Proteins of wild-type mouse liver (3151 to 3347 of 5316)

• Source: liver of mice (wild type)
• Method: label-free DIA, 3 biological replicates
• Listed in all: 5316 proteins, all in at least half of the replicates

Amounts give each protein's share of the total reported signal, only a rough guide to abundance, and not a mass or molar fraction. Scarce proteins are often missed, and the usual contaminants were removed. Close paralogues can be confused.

| Gene | Protein name | Abundance (ppm) |
| --- | --- | --- |
| Ipo4 | Importin-4 | 27 |
| Ttn | Titin | 27 |
| Susd2 | Sushi domain-containing protein 2 | 27 |
| Rasip1 | Ras-interacting protein 1 | 27 |
| Ddah2 | Putative hydrolase DDAH2 | 27 |
| Wdr37 | WD repeat-containing protein 37 | 27 |
| Akap8l | A-kinase anchor protein 8-like | 27 |
| Fmo2 | Dimethylaniline monooxygenase [N-oxide-forming] 2 | 27 |
| Psmg1 | Proteasome assembly chaperone 1 | 27 |
| Polr2a | DNA-directed RNA polymerase II subunit RPB1 | 27 |
| Mmadhc | Cobalamin trafficking protein CblD | 27 |
| Mrps11 | Small ribosomal subunit protein uS11m | 27 |
| Nsun2 | RNA cytosine C(5)-methyltransferase NSUN2 | 27 |
| Washc2 | WASH complex subunit 2 | 27 |
| Triap1 | TP53-regulated inhibitor of apoptosis 1 | 27 |
| Ascc1 | Activating signal cointegrator 1 complex subunit 1 | 27 |
| Tmem177 | Transmembrane protein 177 | 27 |
| Gatad2a | Transcriptional repressor p66 alpha | 27 |
| Gmfb | Glia maturation factor beta | 27 |
| Ctss | Cathepsin S | 27 |
| Mrpl18 | Large ribosomal subunit protein uL18m | 27 |
| Abcd1 | ATP-binding cassette sub-family D member 1 | 27 |
| Nanp | N-acylneuraminate-9-phosphatase | 27 |
| Epm2aip1 | EPM2A-interacting protein 1 | 27 |
| Tprg1l | Tumor protein p63-regulated gene 1-like protein | 27 |
| Strbp | Spermatid perinuclear RNA-binding protein | 27 |
| Lamc1 | Laminin subunit gamma-1 | 27 |
| Ptgr1 | Prostaglandin reductase 1 | 27 |
| Pkn1 | Serine/threonine-protein kinase N1 | 27 |
| Atp8a1 | Phospholipid-transporting ATPase IA | 27 |
| Ppp2r2a | Serine/threonine-protein phosphatase 2A 55 kDa regulatory subunit B alpha isoform | 27 |
| Slc30a7 | Zinc transporter 7 | 27 |
| Mtg1 | Mitochondrial ribosome-associated GTPase 1 | 27 |
| Abcg5 | ATP-binding cassette sub-family G member 5 | 27 |
| Pgap1 | GPI inositol-deacylase | 27 |
| Pcmt1 | Protein-L-isoaspartate(D-aspartate) O-methyltransferase | 27 |
| Rhog | Rho-related GTP-binding protein RhoG | 27 |
| Ube2h | Ubiquitin-conjugating enzyme E2 H | 27 |
| Tradd | Tumor necrosis factor receptor type 1-associated DEATH domain protein | 27 |
| Tex264 | Testis-expressed protein 264 homolog | 26 |
| Naa35 | N-alpha-acetyltransferase 35, NatC auxiliary subunit | 26 |
| Sc5d | Lathosterol oxidase | 26 |
| Rap1gds1 | Rap1 GTPase-GDP dissociation stimulator 1 | 26 |
| Ezr | Ezrin | 26 |
| Qpctl | Glutaminyl-peptide cyclotransferase-like protein | 26 |
| Niban1 | Protein Niban 1 | 26 |
| Cpsf2 | Cleavage and polyadenylation specificity factor subunit 2 | 26 |
| Rnf126 | E3 ubiquitin-protein ligase RNF126 | 26 |
| Hook3 | Protein Hook homolog 3 | 26 |
| Psph | Phosphoserine phosphatase | 26 |
| Rpp40 | Ribonuclease P protein subunit p40 | 26 |
| Dtd1 | D-aminoacyl-tRNA deacylase 1 | 26 |
| Supt5h | Transcription elongation factor SPT5 | 26 |
| Cbfb | Core-binding factor subunit beta | 26 |
| Snx7 | Sorting nexin-7 | 26 |
| Exoc3 | Exocyst complex component 3 | 26 |
| Tapt1 | Transmembrane anterior posterior transformation protein 1 | 26 |
| Ppp3r1 | Calcineurin subunit B type 1 | 26 |
| Tbc1d8b | TBC1 domain family member 8B | 26 |
| Slco2a1 | Solute carrier organic anion transporter family member 2A1 | 26 |
| Gigyf2 | GRB10-interacting GYF protein 2 | 26 |
| Cd5l | CD5 antigen-like | 26 |
| Cirbp | Cold-inducible RNA-binding protein | 26 |
| Trip4 | Activating signal cointegrator 1 | 26 |
| Slc30a1 | Proton-coupled zinc antiporter SLC30A1 | 26 |
| Nid2 | Nidogen-2 | 26 |
| Nmnat1 | Nicotinamide/nicotinic acid mononucleotide adenylyltransferase 1 | 26 |
| Pelo | Protein pelota homolog | 26 |
| Lpin1 | Phosphatidate phosphatase LPIN1 | 26 |
| Thoc7 | THO complex subunit 7 homolog | 26 |
| Apom | Apolipoprotein M | 26 |
| Emd | Emerin | 26 |
| Slc7a6os | Probable RNA polymerase II nuclear localization protein SLC7A6OS | 26 |
| Dnajc2 | DnaJ homolog subfamily C member 2 | 26 |
| Triobp | TRIO and F-actin-binding protein | 26 |
| Pusl1 | tRNA pseudouridine synthase-like 1 | 26 |
| Ltn1 | E3 ubiquitin-protein ligase listerin | 26 |
| Abcb8 | Mitochondrial potassium channel ATP-binding subunit | 26 |
| Fastkd2 | FAST kinase domain-containing protein 2, mitochondrial | 26 |
| Trmu | Mitochondrial tRNA-specific 2-thiouridylase 1 | 26 |
| Phf5a | PHD finger-like domain-containing protein 5A | 26 |
| Akt1 | RAC-alpha serine/threonine-protein kinase | 26 |
| Plxnc1 | Plexin-C1 | 26 |
| Sympk | Symplekin | 26 |
| Nvl | Nuclear valosin-containing protein-like | 26 |
| Galk2 | N-acetylgalactosamine kinase | 26 |
| Lman2l | VIP36-like protein | 26 |
| Fto | Alpha-ketoglutarate-dependent dioxygenase FTO | 26 |
| St6gal1 | Beta-galactoside alpha-2,6-sialyltransferase 1 | 26 |
| Lrrc57 | Leucine-rich repeat-containing protein 57 | 26 |
| Ndufaf6 | NADH dehydrogenase (ubiquinone) complex I, assembly factor 6 | 25 |
| Lrrfip2 | Leucine-rich repeat flightless-interacting protein 2 | 25 |
| Tor1b | Torsin-1B | 25 |
| Gadd45gip1 | Large ribosomal subunit protein mL64 | 25 |
| Dhx29 | ATP-dependent RNA helicase DHX29 | 25 |
| Stk16 | Serine/threonine-protein kinase 16 | 25 |
| Coq4 | Ubiquinone biosynthesis protein COQ4 homolog, mitochondrial | 25 |
| Aspscr1 | Tether containing UBX domain for GLUT4 | 25 |
| Exosc10 | Exosome complex component 10 | 25 |
| Q91Z58 | Uncharacterized protein C6orf132 homolog | 25 |
| Gucy1b1 | Guanylate cyclase soluble subunit beta-1 | 25 |
| Pus1 | Pseudouridylate synthase 1 homolog | 25 |
| Cpsf1 | Cleavage and polyadenylation specificity factor subunit 1 | 25 |
| Tle1 | Transducin-like enhancer protein 1 | 25 |
| Gnpat | Dihydroxyacetone phosphate acyltransferase | 25 |
| Cog4 | Conserved oligomeric Golgi complex subunit 4 | 25 |
| Shfl | Shiftless antiviral inhibitor of ribosomal frameshifting protein homolog | 25 |
| Arglu1 | Arginine and glutamate-rich protein 1 | 25 |
| Prpf38b | Pre-mRNA-splicing factor 38B | 25 |
| Clasp1 | CLIP-associating protein 1 | 25 |
| Treml1 | Trem-like transcript 1 protein | 25 |
| Ckap4 | Cytoskeleton-associated protein 4 | 25 |
| Dusp12 | Dual specificity protein phosphatase 12 | 25 |
| Ccdc93 | Coiled-coil domain-containing protein 93 | 25 |
| Rabgap1 | Rab GTPase-activating protein 1 | 25 |
| Ergic1 | Endoplasmic reticulum-Golgi intermediate compartment protein 1 | 25 |
| Nars2 | Asparaginyl-tRNA synthetase | 25 |
| Fen1 | Flap endonuclease 1 | 25 |
| Itgb3 | Integrin beta-3 | 25 |
| Elp1 | Elongator complex protein 1 | 25 |
| Atg4b | Cysteine protease ATG4B | 25 |
| Rrm1 | Ribonucleoside-diphosphate reductase large subunit | 25 |
| Bag5 | BAG family molecular chaperone regulator 5 | 25 |
| Rbpms | RNA-binding protein with multiple splicing | 25 |
| Cog3 | Conserved oligomeric Golgi complex subunit 3 | 25 |
| Tial1 | Nucleolysin TIAR | 25 |
| Hexb | Beta-hexosaminidase subunit beta | 25 |
| Ppp1ca | Serine/threonine-protein phosphatase PP1-alpha catalytic subunit | 25 |
| Fam120c | Constitutive coactivator of PPAR-gamma-like protein 2 | 25 |
| Ablim1 | Actin-binding LIM protein 1 | 25 |
| Clcn2 | Chloride channel protein 2 | 25 |
| Dtd2 | D-aminoacyl-tRNA deacylase 2 | 25 |
| Xrn1 | 5'-3' exoribonuclease 1 | 25 |
| Ppig | Peptidyl-prolyl cis-trans isomerase G | 25 |
| Ipo11 | Importin-11 | 25 |
| Lnpep | Leucyl-cystinyl aminopeptidase | 25 |
| Gatad2b | Transcriptional repressor p66-beta | 25 |
| Hook1 | Protein Hook homolog 1 | 25 |
| Parn | Poly(A)-specific ribonuclease PARN | 25 |
| Plek | Pleckstrin | 25 |
| Fmnl2 | Formin-like protein 2 | 25 |
| Cdc40 | Pre-mRNA-processing factor 17 | 25 |
| Adck1 | AarF domain-containing protein kinase 1 | 25 |
| Ngly1 | Peptide-N(4)-(N-acetyl-beta-glucosaminyl)asparagine amidase | 25 |
| Rab22a | Ras-related protein Rab-22A | 25 |
| Mrtfb | Myocardin-related transcription factor B | 25 |
| Adck5 | Uncharacterized aarF domain-containing protein kinase 5 | 25 |
| Polr2b | DNA-directed RNA polymerase II subunit RPB2 | 25 |
| Mvk | Mevalonate kinase | 25 |
| Pex7 | Peroxisomal targeting signal 2 receptor | 25 |
| Gnaq | Guanine nucleotide-binding protein G(q) subunit alpha | 25 |
| Slc35b2 | Adenosine 3'-phospho 5'-phosphosulfate transporter 1 | 25 |
| Pea15 | Astrocytic phosphoprotein PEA-15 | 25 |
| Prorsd1 | Prolyl-tRNA synthetase associated domain-containing protein 1 | 25 |
| Esrp2 | Epithelial splicing regulatory protein 2 | 25 |
| Tbl3 | Transducin beta-like protein 3 | 24 |
| Ftsj3 | pre-rRNA 2'-O-ribose RNA methyltransferase FTSJ3 | 24 |
| Hccs | Holocytochrome c-type synthase | 24 |
| Kti12 | Protein KTI12 homolog | 24 |
| Vps53 | Vacuolar protein sorting-associated protein 53 homolog | 24 |
| Tcea3 | Transcription elongation factor A protein 3 | 24 |
| Ifi30 | Gamma-interferon-inducible lysosomal thiol reductase | 24 |
| Nubpl | Iron-sulfur cluster transfer protein NUBPL | 24 |
| Gcc2 | GRIP and coiled-coil domain-containing protein 2 | 24 |
| Exoc8 | Exocyst complex component 8 | 24 |
| Anp32e | Acidic leucine-rich nuclear phosphoprotein 32 family member E | 24 |
| Gatm | Glycine amidinotransferase, mitochondrial | 24 |
| Vps18 | Vacuolar protein sorting-associated protein 18 homolog | 24 |
| Ubr3 | E3 ubiquitin-protein ligase UBR3 | 24 |
| Sbf1 | Myotubularin-related protein 5 | 24 |
| Cdkn2aip | CDKN2A-interacting protein | 24 |
| Smarcc2 | SWI/SNF complex subunit SMARCC2 | 24 |
| Ppme1 | Protein phosphatase methylesterase 1 | 24 |
| Ptpn12 | Tyrosine-protein phosphatase non-receptor type 12 | 24 |
| Mertk | Tyrosine-protein kinase Mer | 24 |
| Mtnd1 | NADH-ubiquinone oxidoreductase chain 1 | 24 |
| Sntb2 | Beta-2-syntrophin | 24 |
| Gpat3 | Glycerol-3-phosphate acyltransferase 3 | 24 |
| Amdhd2 | N-acetylglucosamine-6-phosphate deacetylase | 24 |
| Serpind1 | Heparin cofactor 2 | 24 |
| Smyd5 | Protein-lysine N-trimethyltransferase SMYD5 | 24 |
| Aimp2 | Aminoacyl tRNA synthase complex-interacting multifunctional protein 2 | 24 |
| Irf6 | Interferon regulatory factor 6 | 24 |
| Borcs5 | BLOC-1-related complex subunit 5 | 24 |
| Ctr9 | RNA polymerase-associated protein CTR9 homolog | 24 |
| Tomm5 | Mitochondrial import receptor subunit TOM5 homolog | 24 |
| Ptdss1 | Phosphatidylserine synthase 1 | 24 |
| Lemd2 | LEM domain-containing protein 2 | 24 |
| Pitpna | Phosphatidylinositol transfer protein alpha isoform | 24 |
| Syne2 | Nesprin-2 | 24 |
| Ahctf1 | Protein ELYS | 24 |
| Mlxipl | Carbohydrate-responsive element-binding protein | 24 |
| Ddx18 | ATP-dependent RNA helicase DDX18 | 24 |
| Fnta | Protein farnesyltransferase/geranylgeranyltransferase type-1 subunit alpha | 24 |
| Lamb2 | Laminin subunit beta-2 | 24 |
| Slc35e1 | Solute carrier family 35 member E1 | 24 |
| Akr1b7 | Aldo-keto reductase family 1 member B7 | 24 |